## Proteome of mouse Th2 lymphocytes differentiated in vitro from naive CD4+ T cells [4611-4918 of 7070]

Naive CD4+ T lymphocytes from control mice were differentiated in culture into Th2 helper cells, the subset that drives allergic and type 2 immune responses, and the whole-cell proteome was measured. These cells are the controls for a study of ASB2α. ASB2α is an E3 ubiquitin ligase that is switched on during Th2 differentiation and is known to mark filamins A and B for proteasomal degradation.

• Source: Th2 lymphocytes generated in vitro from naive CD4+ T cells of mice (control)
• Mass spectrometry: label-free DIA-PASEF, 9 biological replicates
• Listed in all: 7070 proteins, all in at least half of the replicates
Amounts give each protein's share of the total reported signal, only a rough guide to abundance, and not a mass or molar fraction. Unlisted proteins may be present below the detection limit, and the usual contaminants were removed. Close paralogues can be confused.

Utp14b: 19 ppm; Nt5dc3: 19 ppm; Morf4l2: 19 ppm; Cdca7: 19 ppm; Znf280d: 19 ppm; Ankrd50: 19 ppm; Urgcp: 19 ppm; Slc25a22: 19 ppm; Yif1a: 19 ppm; Eef2k: 19 ppm; Nek6: 19 ppm; Ing4: 19 ppm; Gpx1: 19 ppm; Dis3l: 19 ppm; Rasgrp2: 19 ppm; Atp6ap2: 19 ppm; Rnaset2b: 19 ppm; Ercc3: 19 ppm; Fiz1: 19 ppm; Slc30a9: 19 ppm; Sgsh: 19 ppm; Dctn6: 19 ppm; Bnip3: 19 ppm; Pnpo: 19 ppm; Zkscan3: 19 ppm; Mphosph6: 19 ppm; Pnpla6: 18 ppm; Ccdc43: 18 ppm; Aebp2: 18 ppm; St6gal1: 18 ppm.
Terf1: 18 ppm; Trappc14: 18 ppm; Ino80e: 18 ppm; Tmem254: 18 ppm; Kti12: 18 ppm; Arl8a: 18 ppm; Afdn: 18 ppm; Fbxo38: 18 ppm; Uckl1: 18 ppm; Icam2: 18 ppm; Numb: 18 ppm; Mrpl21: 18 ppm; Nrf1: 18 ppm; Slc7a6os: 18 ppm; Itsn1: 18 ppm; Acss1: 18 ppm; Tnfaip3: 18 ppm; Gon4l: 18 ppm; Bckdha: 18 ppm; Eogt: 18 ppm; Borcs5: 18 ppm; Rttn: 18 ppm; Ca5b: 18 ppm; Tbc1d13: 18 ppm; Dcaf11: 18 ppm; Gfer: 18 ppm; Gan: 18 ppm; Ctsc: 18 ppm; Sin3b: 18 ppm; Mars2: 18 ppm.
Parl: 18 ppm; Septin10: 18 ppm; Tesc: 18 ppm; Timmdc1: 18 ppm; Med27: 18 ppm; Gdpgp1: 18 ppm; Rgs3: 18 ppm; Hscb: 18 ppm; Scyl3: 18 ppm; Bcs1l: 18 ppm; Mrpl53: 18 ppm; Tmem109: 18 ppm; Surf1: 18 ppm; Comtd1: 18 ppm; Dennd5a: 18 ppm; Ctbp2: 18 ppm; Gpat4: 18 ppm; Alg8: 18 ppm; Mrps24: 18 ppm; Vps50: 18 ppm; Haus3: 18 ppm; Nepro: 18 ppm; Wdr55: 18 ppm; Crybg3: 18 ppm; Nat2: 18 ppm; Trafd1: 18 ppm; Ankmy2: 18 ppm; Retreg3: 18 ppm; Galt: 18 ppm; Rc3h1: 18 ppm.
Strip1: 18 ppm; Ppie: 18 ppm; Hook1: 18 ppm; Hexim2: 18 ppm; Golm1: 18 ppm; Cep72: 18 ppm; Psen1: 18 ppm; Cnnm4: 18 ppm; Hemgn: 18 ppm; Cisd3: 18 ppm; Prdm10: 18 ppm; Trerf1: 18 ppm; Scarb2: 18 ppm; Ddx28: 18 ppm; Relb: 18 ppm; Trappc6b: 18 ppm; B4galt1: 18 ppm; Recql4: 18 ppm; Tmx4: 18 ppm; Rai14: 18 ppm; Gna11: 18 ppm; Mtnd1: 18 ppm; Sh2b1: 17 ppm; Pbxip1: 17 ppm; Tmbim6: 17 ppm; Cln5: 17 ppm; Zng1: 17 ppm; Yif1b: 17 ppm; Rmnd5a: 17 ppm; Decr2: 17 ppm.
Cep135: 17 ppm; Stx12: 17 ppm; Kras: 17 ppm; Acad11: 17 ppm; Abcb8: 17 ppm; Pfkfb4: 17 ppm; Zbtb11: 17 ppm; Cinp: 17 ppm; Lat: 17 ppm; Bag5: 17 ppm; Them6: 17 ppm; Dock9: 17 ppm; Tubgcp4: 17 ppm; Eef1akmt4: 17 ppm; Zbp1: 17 ppm; Ggt7: 17 ppm; Taok2: 17 ppm; Il1r2: 17 ppm; Daxx: 17 ppm; Rnf168: 17 ppm; Rusf1: 17 ppm; Mrpl17: 17 ppm; Hrob: 17 ppm; Samd1: 17 ppm; Stam2: 17 ppm; Zscan26: 17 ppm; Rapgef1: 17 ppm; Iah1: 17 ppm; Ascc2: 17 ppm; Pimreg: 17 ppm.
Srebf2: 17 ppm; Ifi30: 17 ppm; Plekhf2: 17 ppm; Bud23: 17 ppm; Dennd4a: 17 ppm; Polb: 17 ppm; Ppp1r13l: 17 ppm; Fastkd2: 17 ppm; Cdc37l1: 17 ppm; Lpin1: 17 ppm; Mrps14: 17 ppm; Acox1: 17 ppm; Acss2: 17 ppm; Sh3bp2: 17 ppm; Nxt1: 17 ppm; Zbtb38: 17 ppm; Lage3: 17 ppm; Stag3: 17 ppm; Kansl2: 17 ppm; Gatd3: 17 ppm; Haspin: 17 ppm; Dvl2: 17 ppm; Ndufs4: 17 ppm; Chkb: 17 ppm; Gid4: 17 ppm; Pam16: 17 ppm; Brat1: 17 ppm; Atg5: 17 ppm; Pdp1: 17 ppm; Cfap36: 17 ppm.
Ube2g2: 17 ppm; Otulinl: 17 ppm; Serpine2: 17 ppm; Trappc4: 17 ppm; Ccnk: 17 ppm; Aldh5a1: 17 ppm; Zmat3: 17 ppm; Dnase2a: 17 ppm; Gabarap: 17 ppm; Lamp2: 17 ppm; Jakmip1: 17 ppm; Dhx34: 17 ppm; Drap1: 17 ppm; Npat: 17 ppm; Ldb1: 17 ppm; Nfatc3: 17 ppm; Abraxas1: 17 ppm; Mroh1: 17 ppm; Arhgap10: 17 ppm; Vps28: 17 ppm; Gins4: 17 ppm; Prkra: 17 ppm; Arl6ip4: 17 ppm; Vps26c: 17 ppm; Uncharacterized protein C3orf38 homolog (Q3TTL0): 17 ppm; Faah: 17 ppm; Dtd2: 17 ppm; Cnot6l: 17 ppm; Pfn2: 17 ppm; Irs2: 17 ppm.
Aggf1: 17 ppm; E2f4: 17 ppm; Wrap73: 17 ppm; Ckap4: 17 ppm; Zfp217: 17 ppm; Rnf25: 17 ppm; Dph5: 17 ppm; Nabp1: 17 ppm; Pdcd7: 17 ppm; Vamp4: 17 ppm; Map3k20: 17 ppm; Zfp26: 17 ppm; Cyb561a3: 16 ppm; Arhgef18: 16 ppm; Cep63: 16 ppm; Nktr: 16 ppm; Syne2: 16 ppm; Gfi1: 16 ppm; Lgals8: 16 ppm; Rbmx2: 16 ppm; Arfip2: 16 ppm; Fndc3a: 16 ppm; Lrrc1: 16 ppm; Stxbp1: 16 ppm; Tmem14c: 16 ppm; Fam210a: 16 ppm; Emsy: 16 ppm; Castor1: 16 ppm; Nfia: 16 ppm; Msi2: 16 ppm.
Gm7298: 16 ppm; Ifrd2: 16 ppm; Amacr: 16 ppm; Pias2: 16 ppm; Tle4: 16 ppm; Bloc1s3: 16 ppm; Fam117b: 16 ppm; Noa1: 16 ppm; Psen2: 16 ppm; Abca7: 16 ppm; Ostc: 16 ppm; Pnoc: 16 ppm; Golim4: 16 ppm; Extl3: 16 ppm; 4930522L14Rik: 16 ppm; Stx5a: 16 ppm; Maip1: 16 ppm; Pigo: 16 ppm; Grwd1: 16 ppm; Tacc2: 16 ppm; Ddx55: 16 ppm; Angel2: 16 ppm; C2cd5: 16 ppm; Idua: 16 ppm; Ppp6r2: 16 ppm; Cdk19: 16 ppm; Znf771: 16 ppm; Tec: 16 ppm; Oxa1l: 16 ppm; Sigmar1: 16 ppm.
Ormdl3: 16 ppm; Kmt2c: 16 ppm; Cmc2: 16 ppm; Mmab: 16 ppm; Pvr: 16 ppm; Ints6l: 16 ppm; Ppan: 16 ppm; Pfkfb2: 16 ppm; Tubgcp6: 16 ppm; Ino80d: 16 ppm; Echdc1: 16 ppm; Armc10: 16 ppm; Rb1cc1: 16 ppm; Rxra: 16 ppm; Gm2004: 16 ppm; Mospd3: 16 ppm; Bcas3: 16 ppm; Cdk8: 16 ppm; Zfp280b: 16 ppm; Rpusd2: 16 ppm; Cdkn2d: 16 ppm; Dhx58: 16 ppm; Tbc1d31: 16 ppm; Znf143: 16 ppm; Serhl: 16 ppm; Pou2f1: 16 ppm; Stx6: 16 ppm; Pex5: 16 ppm; Bcl2: 16 ppm; Dennd3: 16 ppm.
Spag5: 16 ppm; Clec2d: 16 ppm; Ttc13: 16 ppm; Exoc3: 16 ppm; Atp13a3: 15 ppm; Trp53rkb: 15 ppm; Steep1: 15 ppm; Kifbp: 15 ppm.